Volume-regulated anion channel subunit LRRC8A (Lrrc8a) in Rattus norvegicus

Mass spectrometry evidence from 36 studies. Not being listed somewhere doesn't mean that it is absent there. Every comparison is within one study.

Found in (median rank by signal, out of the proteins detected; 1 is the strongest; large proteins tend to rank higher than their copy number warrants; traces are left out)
spleen; #820 of 2600 (1 study)
heart; #1500 of 6400 (3 studies, 960 to 2400)
medial prefrontal cortex; #1300 of 4500 (1 study)
bone marrow mesenchymal stromal cells; #1700 of 7300 (1 study)
lateral septum; #1300 of 3800 (1 study)
lung; #1700 of 6400 (2 studies, 690 to 2800)
hippocampus; #1800 of 5000 (6 studies, 1500 to 3400)
frontal cortex; #1900 of 5800 (2 studies, 1200 to 2600)
medial amygdala; #1800 of 4500 (1 study)
Sertoli cells; #1800 of 4400 (1 study)
cerebellar white matter; #1900 of 4900 (1 study)
brain; #1500 of 3100 (4 studies, 640 to 3100)
spinal cord; #2100 of 5500 (4 studies, 2100 to 2800)
cerebellum molecular layer; #2200 of 5100 (1 study)
glomerulus; #2600 of 6200 (1 study)
nucleus accumbens; #2600 of 5900 (2 studies, 2500 to 2600)
neocortex; #1900 of 3300 (1 study)
trigeminal ganglion; #2400 of 4800 (1 study)
kidney; #3000 of 7300 (3 studies, 880 to 5300)
R28 cells; #2500 of 4200 (1 study)
neurointermediate lobe of pituitary; #3300 of 7300 (2 studies, 2500 to 4000)
cultured neuronal cells; #3100 of 6300 (1 study)
INS-1E cells; #4200 of 10000 (1 study)
kidney tubules; #3300 of 5900 (1 study)
atrial cardiomyocytes; #2800 of 4400 (1 study)
NR8383 cells; #3900 of 6000 (1 study)

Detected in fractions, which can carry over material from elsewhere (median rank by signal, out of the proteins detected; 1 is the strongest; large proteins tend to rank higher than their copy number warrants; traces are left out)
cortical neurons, cell surface; #100 of 830 (1 study)
L6 myoblasts, membranes; #490 of 6200 (1 study)
frontal cortex, synaptosomes; #840 of 6700 (1 study)
INS-1E cells, membranes; #2400 of 9300 (1 study)
INS-1E cells, nucleus; #2700 of 9300 (1 study)

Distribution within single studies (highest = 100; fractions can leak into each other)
brain 100, lung 68, liver 56, kidney 55, down to testis 26
fractions of INS-1E cells: membranes 100, nucleus 83, whole 41, cytoplasm 14

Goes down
membrane-enriched fraction of rat L6 myoblast cell line differentiated into myotubes | 1 day of differentiation vs undifferentiated myoblasts | 1.4-fold (n=3)
membrane-enriched fraction of rat L6 myoblast cell line differentiated into myotubes | 3 days of differentiation vs undifferentiated myoblasts | 2-fold (n=3)
membrane-enriched fraction of rat L6 myoblast cell line differentiated into myotubes | 7-day myotubes vs undifferentiated myoblasts | 2.8-fold (n=3)

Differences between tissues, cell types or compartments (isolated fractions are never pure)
Rattus norvegicus INS-1E cells | cytoplasm vs total lysate | 4.5-fold lower (n=3)
Rattus norvegicus INS-1E cells | membrane fraction vs total lysate | 1.8-fold higher (n=3)
Rattus norvegicus INS-1E cells | nucleus vs total lysate | 1.9-fold higher (n=3)